**Rattus norvegicus Gucy2c – Guanylyl cyclase C**

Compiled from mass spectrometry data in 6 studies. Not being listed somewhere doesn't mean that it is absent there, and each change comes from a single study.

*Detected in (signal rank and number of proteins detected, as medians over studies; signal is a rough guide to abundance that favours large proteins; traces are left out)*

• intestinal fluid — no. 240 of 480 (1 study)
• INS-1E cells — no. 2200 of 10000 (1 study)
• INS-1 832/13 cells — no. 1500 of 3200 (1 study)
• INS-1 cells — no. 2800 of 5000 (1 study)

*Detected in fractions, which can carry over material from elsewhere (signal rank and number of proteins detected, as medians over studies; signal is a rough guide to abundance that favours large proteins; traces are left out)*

• INS-1E cells, nucleus — no. 1200 of 9300 (1 study)
• INS-1E cells, membranes — no. 1300 of 9300 (1 study)

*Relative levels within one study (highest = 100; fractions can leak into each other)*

• fractions of INS-1E cells: nucleus 100, membranes 62, whole 31, cytoplasm 4

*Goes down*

• rat INS-1E insulinoma cells | thapsigargin 200 nM (24 h) vs untreated | 1.4x (n=2)

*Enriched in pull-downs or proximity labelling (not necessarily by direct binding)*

• streptavidin pull-downs of pacSph-labelled sphingolipid-protein complexes from Sgpl1-knockout rat Ins1E cells | UV crosslinking vs no UV, after pacSph labelling | 3.1x (n=4, technical repeats)

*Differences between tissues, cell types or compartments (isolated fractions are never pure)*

• Rattus norvegicus INS-1E cells | cytoplasm vs total lysate | 11x lower (n=3)
• Rattus norvegicus INS-1E cells | membrane fraction vs total lysate | 1.6x higher (n=3)
• Rattus norvegicus INS-1E cells | nucleus vs total lysate | 3x higher (n=3)